APZ42_023900 – Cathepsin C, Daphnia magna

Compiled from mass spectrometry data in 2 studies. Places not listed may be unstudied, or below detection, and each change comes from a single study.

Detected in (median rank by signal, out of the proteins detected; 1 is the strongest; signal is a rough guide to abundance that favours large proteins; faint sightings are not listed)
whole organism; no. 330 of 2300 (1 study)
whole body; no. 740 of 4400 (1 study)
gut; no. 870 of 5000 (1 study)